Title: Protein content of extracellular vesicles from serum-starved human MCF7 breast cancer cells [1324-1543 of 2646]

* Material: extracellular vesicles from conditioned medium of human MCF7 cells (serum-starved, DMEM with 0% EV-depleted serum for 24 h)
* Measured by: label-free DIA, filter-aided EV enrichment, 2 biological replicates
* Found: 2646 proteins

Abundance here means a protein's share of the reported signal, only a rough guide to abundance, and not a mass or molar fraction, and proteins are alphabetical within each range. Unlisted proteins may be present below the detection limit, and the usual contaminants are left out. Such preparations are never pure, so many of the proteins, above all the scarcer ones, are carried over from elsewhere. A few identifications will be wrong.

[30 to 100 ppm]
* A1BG
* AGR3
* AGT
* AKR1A1
* AKR1C2
* AKR7A2
* AP2A2
* AP3B1
* ARFGAP2
* ARL8B
* ASH2L
* ASL
* ASMTL
* ATG7
* ATP6V0D1
* ATP6V1E1
* B2M
* BABAM2
* BPI
* CA6
* CD2BP2
* CDC73
* CNOT1
* COG8
* COMT
* COPS2
* COPS8
* CPSF1
* CS
* CSNK1D
* CSTF2
* CSTF3
* CTR9
* CTSV
* CUL2
* DCAF1
* DCTN4
* DCTPP1
* DDAH2
* DDI2
* DHFR/DHFR2
* DNAJC2
* DPP3
* DPP9
* DYNC1LI1
* ECPAS
* EHD4
* EIF5A
* ELAC2
* ELP1
* EML4
* ENO2
* EPB41L1
* ERGIC1
* ESRP1
* EXOC2
* EXOC3
* EXOSC7
* FAF1
* FAM120A
* FAM91A1
* FAM98A
* FERMT2
* FLII
* FSCN1
* FTSJ3
* G3BP2
* GALE
* GAPVD1
* GCA
* GCN1
* GGH
* GLRX3
* GNA13
* GNG12
* GNPNAT1
* GNS
* GPRC5C
* GRWD1
* GSK3B
* GSS
* HDDC2
* HIRIP3
* HMGB3
* HP1BP3
* HSPA13
* IDUA
* IGSF8
* ILKAP
* IPO4
* ITGA6
* KLHDC4
* KLK10
* KPNA3
* LARP7
* LEG1
* LGALS1
* LIMA1
* LMNB2
* LSS
* LYPLA2
* MACF1
* MAPK14
* MATN3
* MATR3
* MBTPS1
* MCMBP
* MEMO1
* MMS19
* MORF4L2
* MRE11
* MTREX
* MYOF
* NCAPD2
* NCBP1
* NCSTN
* NOL11
* NT5C2
* NT5DC1
* OGT
* OSGEP
* PAIP1
* PAK4
* PDGFRL
* PDIA3
* PES1
* PFAS
* PFKM
* PLIN3
* PLOD1
* PPIB
* PPIL4
* PPP1R12A
* PPP6C
* PPWD1
* PRKAG1
* PRMT6
* PRPF31
* PRPF38B
* PRPSAP2
* PSMD10
* PTPA
* PYCR3
* PYGL
* RAB18
* RAB21
* RAB22A
* RABGGTA
* RABL3
* RAC2
* RANBP1
* RBM17
* RCOR1
* RELA
* RFC2
* RHOF
* RNASE7
* RPA2
* RPN1
* RPP21
* RRBP1
* RTRAF
* RUFY1
* S100A10
* S100A16
* S100A4
* SARNP
* SCRIB
* SEMA3D
* SERPINB2
* SET
* SETD3
* SF3A3
* SHTN1
* SLC12A2
* SLC44A1
* SLC6A14
* SMARCC1
* SMARCE1
* SNRPF
* SNX4
* SNX5
* SNX6
* SPAG9
* SPOUT1
* SPTBN2
* SRI
* SRP54
* STAT3
* STK26
* STRN3
* STUB1
* STX4
* SYTL2
* TCEA1
* TCOF1
* TFAM
* TGM2
* THUMPD1
* THUMPD3
* TIMP1
* TLE1
* TOP2B
* TRAP1
* TTLL12
* U2SURP
* UBA5
* UBA6
* UBAP2L
* UBE2T
* UBLCP1
* UCHL5
* UHRF1
* USP15
* USP8
* VPS26B
* VPS33A
* WRNIP1
* ZCCHC8
* ZNF207